**DHAPRD, Glycerol-3-phosphate dehydrogenase [NAD(+)] 1, chloroplastic, Arabidopsis thaliana [Q9SCX9]**

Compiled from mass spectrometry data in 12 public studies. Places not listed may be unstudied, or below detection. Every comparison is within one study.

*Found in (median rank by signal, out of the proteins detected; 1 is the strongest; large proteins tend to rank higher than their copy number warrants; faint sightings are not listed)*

- seed	rank 2500 of 7800 (1 study)
- embryo	rank 1300 of 1900 (1 study)
- whole plant	rank 2800 of 7700 (2 studies, 2100 to 3400)
- seedling	rank 2900 of 5800 (5 studies, 1900 to 4200)

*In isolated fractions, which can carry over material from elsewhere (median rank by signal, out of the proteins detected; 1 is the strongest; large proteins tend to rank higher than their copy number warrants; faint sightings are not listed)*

- seed, polysomes	rank 1700 of 6400 (1 study)

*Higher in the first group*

- 15-day-old Arabidopsis thaliana Col-0 seedlings grown on MS agar with 1% sucrose | cycloheximide (24 h) vs no cycloheximide (24 h), wild type | 1.6x (n=5)
- Arabidopsis thaliana plants | nitrogen starvation vs control with nitrogen, in atg8 nine-gene mutant | 1.5x (n=4)

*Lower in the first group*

- seedlings of Arabidopsis thaliana Col-0 | 150 mM NaCl for 2 days vs untreated, in Col-0 | 2.2x (n=3)
- Arabidopsis thaliana plants | carbon starvation vs control with carbon, in atg5 knockout | 1.6x (n=4)

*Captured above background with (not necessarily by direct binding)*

- streptavidin pull-downs of mitochondria from Arabidopsis thaliana root cell cultures | MTF BirA mitochondrial pull-down vs wild-type control pull-down | 5.8x (n=3)